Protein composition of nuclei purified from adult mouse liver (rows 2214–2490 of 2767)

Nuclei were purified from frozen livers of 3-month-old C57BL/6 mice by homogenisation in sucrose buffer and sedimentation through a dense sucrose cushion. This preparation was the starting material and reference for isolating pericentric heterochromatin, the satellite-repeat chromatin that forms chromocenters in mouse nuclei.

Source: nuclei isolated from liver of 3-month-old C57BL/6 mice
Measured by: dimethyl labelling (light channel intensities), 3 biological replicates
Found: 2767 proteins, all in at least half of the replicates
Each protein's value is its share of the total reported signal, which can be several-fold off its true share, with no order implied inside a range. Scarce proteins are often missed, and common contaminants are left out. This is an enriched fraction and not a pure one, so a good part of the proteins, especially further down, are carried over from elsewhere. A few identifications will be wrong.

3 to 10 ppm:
Gene,Protein name,Usual location
Aar2,Protein AAR2 homolog,
Aars1,"Alanine--tRNA ligase, cytoplasmic",cytoplasm and nucleus
Abcf2,ATP-binding cassette sub-family F member 2,
Abhd12,Lysophosphatidylserine lipase ABHD12,endoplasmic reticulum and mitochondrion
Abt1,Activator of basal transcription 1,nucleus and nucleolus
Acnat1/Acnat2,Acyl-coenzyme A amino acid N-acyltransferase 1,peroxisome
Acot3,Acyl-coenzyme A thioesterase 3,peroxisome
Adap2,Arf-GAP with dual PH domain-containing protein 2,cytoplasm and cell membrane
Adpgk,ADP-dependent glucokinase,secreted
Ahnak,AHNAK nucleoprotein,
Akr1c20,Akr1c20 protein,
Alyref2,Aly/REF export factor 2,nucleus and cytoplasm
Ambra1,Activating molecule in BECN1-regulated autophagy protein 1,endoplasmic reticulum and cytoplasm
Ap1m1,AP-1 complex subunit mu-1,Golgi and cytoplasmic vesicle
Ap2s1,AP-2 complex subunit sigma,cell membrane and membrane
Apob,Apolipoprotein B-100,cytoplasm and secreted
Arf4,ADP-ribosylation factor 4,Golgi and membrane
Arpc5,Actin-related protein 2/3 complex subunit 5,cytoplasm and cytoskeleton
Aspg,60 kDa lysophospholipase,
Atl2,Atlastin-2,endoplasmic reticulum
Atp5if1,"ATPase inhibitor, mitochondrial",mitochondrion
Atxn2,Ataxin-2,cytoplasm
Bccip,BRCA2 and CDKN1A-interacting protein,nucleus and cytoplasm
Bicra,BRD4-interacting chromatin-remodeling complex-associated protein,nucleus
Brms1l,Breast cancer metastasis-suppressor 1-like protein,nucleus
C4b,Complement C4-B,secreted and cell surface
Cald1,Caldesmon 1,
Capns1,Calpain small subunit 1,cytoplasm and cell membrane
Carnmt1,Carnosine N-methyltransferase,cytoplasm and cytosol
Cavin1,Caveolae-associated protein 1,membrane and caveola
Ccdc124,Coiled-coil domain-containing protein 124,cytoplasm and cytoskeleton
Ccs,Copper chaperone for superoxide dismutase,cytoplasm
Cdc42,Cell division control protein 42 homolog,cell membrane and midbody
Cdk8,Cyclin-dependent kinase 8,nucleus
Cds2,Phosphatidate cytidylyltransferase 2,endoplasmic reticulum
Ces2c,Acylcarnitine hydrolase,microsome and endoplasmic reticulum
Cfdp1,Craniofacial development protein 1,chromosome and centromere
Cgnl1,Cingulin-like protein 1,cell junction and tight junction
Chd2,Chromodomain-helicase-DNA-binding protein 2,nucleus
Ckap5,Cytoskeleton-associated protein 5,cytoplasm and cytoskeleton
Ckmt2,"Creatine kinase S-type, mitochondrial",mitochondrion
Clpp,"ATP-dependent Clp protease proteolytic subunit, mitochondrial",mitochondrion
Clpx,"ATP-dependent clpX-like chaperone, mitochondrial",mitochondrion
Clu,Clusterin,secreted and nucleus
Cndp2,Cytosolic non-specific dipeptidase,cytoplasm
Coasy,Bifunctional coenzyme A synthase,cytoplasm and mitochondrion
Col12a1,Collagen alpha-1(XII) chain,secreted and extracellular space
Colgalt1,Procollagen galactosyltransferase 1,endoplasmic reticulum
Coro1c,Coronin-1C,cell membrane and cell projection
Cpeb2,Cytoplasmic polyadenylation element-binding protein 2,cytoplasm
Cpne6,Copine-6,cytoplasm and cell membrane
Ctnna1,Catenin alpha-1,cytoplasm and cytoskeleton
Ctnnb1,Catenin beta-1,cytoplasm and nucleus
Cul1,Cullin-1,
Cxxc1,CXXC-type zinc finger protein 1,nucleus
Cyfip2,Cytoplasmic FMR1-interacting protein 2,cytoplasm and nucleus
Cyp4a12b,Cytochrome P450 4A12B,endoplasmic reticulum and microsome membrane
Cyp4f13,Cytochrome P450 CYP4F13,
Cyp4v2,Cytochrome P450 4V2,endoplasmic reticulum
Dcaf11,DDB1- and CUL4-associated factor 11,
Dctn3,Dynactin subunit 3,cytoplasm and cytoskeleton
Dda1,DET1- and DDB1-associated protein 1,
Ddrgk1,DDRGK domain-containing protein 1,endoplasmic reticulum
Ddx56,Probable ATP-dependent RNA helicase DDX56,nucleus and nucleolus
Dera,Deoxyribose-phosphate aldolase,cytoplasm and cytoplasmic granule
Dhdh,"Trans-1,2-dihydrobenzene-1,2-diol dehydrogenase",
Dhrs7,Dehydrogenase/reductase SDR family member 7,endoplasmic reticulum
Dhx29,ATP-dependent RNA helicase DHX29,cytoplasm
Dhx33,ATP-dependent RNA helicase DHX33,nucleus and nucleolus
Dnm2,Dynamin-2,cytoplasm and cytoskeleton
Dnttip1,Deoxynucleotidyltransferase terminal-interacting protein 1,nucleus
Dpp4,Dipeptidyl peptidase 4,secreted and cell membrane
Dusp3,Dual specificity protein phosphatase 3,nucleus and cytoplasm
Dync1li1,Cytoplasmic dynein 1 light intermediate chain 1,cytoplasm and chromosome
Eif2d,Eukaryotic translation initiation factor 2D,cytoplasm
Emc1,ER membrane protein complex subunit 1,endoplasmic reticulum
Emc2,ER membrane protein complex subunit 2,endoplasmic reticulum
Ep300,Histone acetyltransferase p300,cytoplasm and nucleus
Epc1,Enhancer of polycomb homolog 1,nucleus and cytoplasm
Esyt1,Extended synaptotagmin-1,endoplasmic reticulum and cell membrane
Ethe1,"Persulfide dioxygenase ETHE1, mitochondrial",cytoplasm and nucleus
Fermt2,Fermitin family homolog 2,cytoplasm and cell cortex
Fggy,FGGY carbohydrate kinase domain-containing protein,
Flna,Filamin-A,cytoplasm and cell cortex
Fxr1,RNA-binding protein FXR1,cytoplasm and cytoplasmic ribonucleoprotein granule
Galc,Galactocerebrosidase,lysosome
Get3,ATPase GET3,cytoplasm and endoplasmic reticulum
Glrx3,Glutaredoxin-3,cytoplasm and cytosol
Gmeb1,Glucocorticoid modulatory element-binding protein 1,nucleus and cytoplasm
Gnai2,Guanine nucleotide-binding protein G(i) subunit alpha-2,cytoplasm and cytoskeleton
Gorasp2,Golgi reassembly-stacking protein 2,Golgi and endoplasmic reticulum
Grb2,Growth factor receptor-bound protein 2,nucleus and cytoplasm
Grb7,Growth factor receptor-bound protein 7,cytoplasm and cell projection
Gse1,Genetic suppressor element 1,
Gtf2a1,Transcription initiation factor IIA subunit 1,nucleus
Gtf2h3,General transcription factor IIH subunit 3,nucleus
Gtpbp1,GTP-binding protein 1,cytoplasm
Hdac3,Histone deacetylase 3,nucleus and chromosome
Hdhd3,Haloacid dehalogenase-like hydrolase domain-containing protein 3,
Helz2,3'-5' exoribonuclease HELZ2,cytoplasm
Hm13,Signal peptide peptidase,endoplasmic reticulum and membrane
Hmgxb4,High mobility group protein 2-like 1,
Hnf1b,Hepatocyte nuclear factor 1-beta,nucleus
Hpca,Neuron-specific calcium-binding protein hippocalcin,cytoplasm and cytosol
Hsd17b7,3-keto-steroid reductase/17-beta-hydroxysteroid dehydrogenase 7,endoplasmic reticulum
Hsd3b7,3 beta-hydroxysteroid dehydrogenase type 7,endoplasmic reticulum
Hspg2,Basement membrane-specific heparan sulfate proteoglycan core protein,secreted and extracellular space
Ifrd2,Interferon-related developmental regulator 2,
Ighg3,Ig gamma-3 chain C region,cell membrane and secreted
Imp4,U3 small nucleolar ribonucleoprotein protein IMP4,nucleus and nucleolus
Ino80e,INO80 complex subunit E,
Kansl1,KAT8 regulatory NSL complex subunit 1,nucleus and chromosome
Kat7,Histone acetyltransferase KAT7,nucleus and chromosome
Kctd18,Potassium channel tetramerisation domain containing 18,
Kdm1b,Lysine-specific histone demethylase 1B,nucleus and chromosome
Kdm5c,Lysine-specific demethylase 5C,nucleus
Kif13b,Kinesin-like protein,
Kin,DNA/RNA-binding protein KIN17,nucleus and cytoplasm
Lactb2,Endoribonuclease LACTB2,mitochondrion
Lamp1,Lysosome-associated membrane glycoprotein 1,lysosome and endosome membrane
Lamp2,Lysosome-associated membrane glycoprotein 2,lysosome and endosome membrane
Larp4,La-related protein 4,cytoplasm and stress granule
Lasp1,LIM and SH3 domain protein 1,cytoplasm and cell cortex
Lcp1,Plastin-2,cytoplasm and cytoskeleton
Lgals3bp,Galectin-3-binding protein,secreted and extracellular space
Lin52,Protein lin-52 homolog,
Lss,Lanosterol synthase,endoplasmic reticulum
Mapk1,Mitogen-activated protein kinase 1,cytoplasm and cytoskeleton
Mapre2,Microtubule-associated protein RP/EB family member 2,cytoplasm and cytoskeleton
Mcm6,DNA replication licensing factor MCM6,nucleus and chromosome
Med29,Mediator of RNA polymerase II transcription subunit 29,nucleus
Med7,Mediator of RNA polymerase II transcription subunit 7,nucleus
Med9,Mediator of RNA polymerase II transcription subunit 9,nucleus
Mre11,Double-strand break repair protein MRE11,nucleus and chromosome
Msn,Moesin,cell membrane and cytoplasm
Mug2,Murinoglobulin-2,secreted
Myo1c,Unconventional myosin-Ic,cytoplasm and nucleus
Naa35,"N-alpha-acetyltransferase 35, NatC auxiliary subunit",cytoplasm
Naprt,Nicotinate phosphoribosyltransferase,cytoplasm and cytosol
Naxd,ATP-dependent (S)-NAD(P)H-hydrate dehydratase,mitochondrion
Ncln,BOS complex subunit NCLN,endoplasmic reticulum
Ndc1,Nucleoporin NDC1,nucleus and nuclear pore complex
Ndufa12,NADH dehydrogenase [ubiquinone] 1 alpha subcomplex subunit 12,mitochondrion
Ndufb3,NADH dehydrogenase [ubiquinone] 1 beta subcomplex subunit 3,mitochondrion
Ndufs2,"NADH dehydrogenase [ubiquinone] iron-sulfur protein 2, mitochondrial",mitochondrion
Nedd4,E3 ubiquitin-protein ligase NEDD4,cytoplasm and nucleus
Nepro,Nucleolus and neural progenitor protein,nucleus and nucleolus
Nfyb,Nuclear transcription factor Y subunit beta,nucleus
Nqo2,Ribosyldihydronicotinamide dehydrogenase [quinone],cytoplasm
Nsmce1,Non-structural maintenance of chromosomes element 1 homolog,nucleus and chromosome
Nsmce2,E3 SUMO-protein ligase NSE2,nucleus and chromosome
Nudt19,Acyl-coenzyme A diphosphatase NUDT19,peroxisome
Os9,Protein OS-9,endoplasmic reticulum
Pcgf5,Polycomb group RING finger protein 5,nucleus and nucleoplasm
Pdzk1,Na(+)/H(+) exchange regulatory cofactor NHE-RF3,membrane and cell membrane
Pebp1,Phosphatidylethanolamine-binding protein 1,cytoplasm
Phf2,Lysine-specific demethylase PHF2,nucleus and nucleolus
Phf6,PHD finger protein 6,nucleus and nucleolus
Phip,PH-interacting protein,nucleus
Pigs,GPI-anchor transamidase component PIGS,endoplasmic reticulum
Pknox1,Homeobox protein PKNOX1,nucleus
Plpbp,Pyridoxal phosphate homeostasis protein,
Pls3,Plastin-3,cytoplasm
Pogz,Pogo transposable element with ZNF domain,nucleus and chromosome
Polr1f,DNA-directed RNA polymerase I subunit RPA43,nucleus and nucleolus
Pou2f1,"POU domain, class 2, transcription factor 1",nucleus
Ppp2r1b,Serine/threonine-protein phosphatase 2A 65 kDa regulatory subunit A beta isoform,
Ppp2r5a,Serine/threonine-protein phosphatase 2A 56 kDa regulatory subunit alpha isoform,cytoplasm and nucleus
Ppp4c,Serine/threonine-protein phosphatase 4 catalytic subunit,cytoplasm and nucleus
Ppt1,Palmitoyl-protein thioesterase 1,lysosome and secreted
Prdm10,PR domain zinc finger protein 10,nucleus
Preb,Guanine nucleotide-exchange factor SEC12,endoplasmic reticulum and nucleus
Prkrip1,PRKR-interacting protein 1,nucleus and nucleolus
Prmt1,Protein arginine N-methyltransferase 1,nucleus and nucleoplasm
Prorsd1,Prolyl-tRNA synthetase associated domain-containing protein 1,
Prr3,Proline-rich protein 3,
Prss3b,trypsin,
Psmd5,26S proteasome non-ATPase regulatory subunit 5,
Pter,N-acetyltaurine hydrolase,cytoplasm and cytosol
Pxmp2,Peroxisomal membrane protein 2,peroxisome
Q5EBG8,Uncharacterized protein C1orf50 homolog,
Rab8a/Rab8b,Ras-related protein Rab-8A,cell membrane and Golgi
Ranbp10,Ran-binding protein 10,cytoplasm and nucleus
Rbm28,RNA-binding protein 28,nucleus and nucleolus
Rcn2,Reticulocalbin-2,endoplasmic reticulum
Retsat,"All-trans-retinol 13,14-reductase",endoplasmic reticulum
Rfx1,MHC class II regulatory factor RFX1,nucleus
Rpp14,Ribonuclease P protein subunit p14,nucleus and nucleolus
Rpp25l,Ribonuclease P protein subunit p25-like protein,nucleus
Rpp38,Ribonuclease P protein subunit p38,nucleus and nucleolus
Rpusd3,Mitochondrial mRNA pseudouridine synthase Rpusd3,mitochondrion
RtcA,RNA 3'-terminal phosphate cyclase,nucleus and nucleoplasm
Sar1b,Small COPII coat GTPase SAR1B,endoplasmic reticulum and Golgi
Sec14l4,SEC14-like protein 4,
Sec16b,Protein transport protein Sec16B,endoplasmic reticulum and Golgi
Sec23b,Protein transport protein Sec23B,cytoplasmic vesicle and copii-coated vesicle membrane
Selenof,Selenoprotein F,endoplasmic reticulum
Selenoo,"Protein adenylyltransferase SelO, mitochondrial",mitochondrion
Serpina3n,Serine protease inhibitor A3N,secreted
Setdb1,Histone-lysine N-methyltransferase SETDB1,nucleus and chromosome
Sfxn1,Sideroflexin-1,mitochondrion
Skic2,Superkiller complex protein 2,nucleus and cytoplasm
Slc25a10,Mitochondrial dicarboxylate carrier,mitochondrion
Slc25a11,Mitochondrial 2-oxoglutarate/malate carrier protein,mitochondrion
Slc4a1,Band 3 anion transport protein,cell membrane and basolateral cell membrane
Snap91,Clathrin coat assembly protein AP180,cell membrane and membrane
Srebf1,Sterol regulatory element-binding protein 1,endoplasmic reticulum and Golgi
Srfbp1,Serum response factor-binding protein 1,cytoplasm and perinuclear region
Srp19,Signal recognition particle 19 kDa protein,cytoplasm and nucleus
Srpk2,SRSF protein kinase 2,cytoplasm and nucleus
Stard4,StAR-related lipid transfer protein 4,
Stat5a,Signal transducer and activator of transcription 5A,cytoplasm and nucleus
Stim1,Stromal interaction molecule 1,cell membrane and endoplasmic reticulum
Stoml2,"Stomatin-like protein 2, mitochondrial",cell membrane and mitochondrion
Strn,Striatin,cytoplasm and membrane
Sts,Steryl-sulfatase,microsome membrane and endoplasmic reticulum
Sugt1,Protein SGT1 homolog,cytoplasm and nucleus
Taf2,Transcription initiation factor TFIID subunit 2,nucleus
Tars1,"Threonine--tRNA ligase 1, cytoplasmic",cytoplasm
Tbp/Tbpl2,TATA-box-binding protein,nucleus
Tbrg4,FAST kinase domain-containing protein 4,mitochondrion
Tfcp2,Alpha-globin transcription factor CP2,nucleus
Tlk2,Serine/threonine-protein kinase tousled-like 2,nucleus and nucleoplasm
Tma16,Translation machinery-associated protein 16,nucleus
Tmco1,Calcium load-activated calcium channel,endoplasmic reticulum and Golgi
Tmem209,Transmembrane protein 209,membrane and nucleus
Tmod3,Tropomodulin-3,cytoplasm and cytoskeleton
Tmx3,Protein disulfide-isomerase TMX3,endoplasmic reticulum
Tmx4,Thioredoxin-related transmembrane protein 4,nucleus and endoplasmic reticulum
Tpp2,Tripeptidyl-peptidase 2,cytoplasm and nucleus
Tram1,Translocating chain-associated membrane protein 1,endoplasmic reticulum
Trim39,E3 ubiquitin-protein ligase TRIM39,cytoplasm and cytosol
Trim56,E3 ubiquitin-protein ligase TRIM56,cytoplasm
Ube2n,Ubiquitin-conjugating enzyme E2 N,nucleus and cytoplasm
Ube2v1/Ube2v2,Ubiquitin-conjugating enzyme E2 variant 1,nucleus
Umps,Uridine 5'-monophosphate synthase,
Upb1,Beta-ureidopropionase,cytoplasm
Usp36,Ubiquitin carboxyl-terminal hydrolase 36,nucleus and nucleolus
Usp9x,Ubiquitin carboxyl-terminal hydrolase 9X,cytoplasm and cytosol
Utp14b,UTP14B small subunit processome component,
Utp25,U3 small nucleolar RNA-associated protein 25 homolog,nucleus and nucleolus
Utp4,U3 small nucleolar RNA-associated protein 4 homolog,nucleus and nucleolus
Vezf1,Vascular endothelial zinc finger 1,
Vps18,Vacuolar protein sorting-associated protein 18 homolog,late endosome membrane and lysosome
Vps26b,Vacuolar protein sorting-associated protein 26B,cytoplasm and membrane
Vwa5a,von Willebrand factor A domain-containing protein 5A,
Wac,WW domain-containing adapter protein with coiled-coil,nucleus
Xpo4,Exportin-4,cytoplasm and nucleus
Xpo5,Exportin-5,nucleus and cytoplasm
Yars1,"Tyrosine--tRNA ligase, cytoplasmic",cytoplasm and nucleus
Yju2,Splicing factor YJU2,nucleus
Zcrb1,Zinc finger CCHC-type and RNA-binding motif-containing protein 1,nucleus and nucleoplasm
Zfp871,Zinc finger protein 871,
Znf346,Zinc finger protein 346,nucleus and nucleolus
Znf385a,Zinc finger protein 385A,cytoplasm and nucleus
Znf655,Zinc finger protein 655,nucleus

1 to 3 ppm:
Symbol,Protein name,Usual location
Acsf3,"Malonate--CoA ligase ACSF3, mitochondrial",mitochondrion
Actn1,Alpha-actinin-1,cytoplasm and cytoskeleton
Aimp1,Aminoacyl tRNA synthase complex-interacting multifunctional protein 1,nucleus and cytoplasm
Arpc5l,Actin-related protein 2/3 complex subunit 5-like protein,cytoplasm and cytoskeleton
Col18a1,Collagen alpha-1(XVIII) chain,secreted and extracellular space
Dhcr7,7-dehydrocholesterol reductase,endoplasmic reticulum
Dnajb2,DnaJ homolog subfamily B member 2,cytoplasm and nucleus
Epc2,Enhancer of polycomb homolog 2,nucleus
Gata4,Transcription factor GATA-4,nucleus
Gsn,Gelsolin,cytoplasm and cytoskeleton
Ifit1,Antiviral innate immune response effector IFIT1,cytoplasm
Pgd,"6-phosphogluconate dehydrogenase, decarboxylating",cytoplasm
Prr14,Proline-rich protein 14,chromosome and nucleus
Rab5b,Ras-related protein Rab-5B,cell membrane and early endosome membrane
Rxrb,Retinoic acid receptor RXR-beta,nucleus and cytoplasm
Smad4,Mothers against decapentaplegic homolog 4,cytoplasm and nucleus
Supt3,"SPT3, SAGA and STAGA complex component",
Tppp,Tubulin polymerization-promoting protein,Golgi and cytoplasm
Ttc38,Tetratricopeptide repeat protein 38,
Wdr26,WD repeat-containing protein 26,cytoplasm and nucleus
Zc3h15,Zinc finger CCCH domain-containing protein 15,cytoplasm and nucleus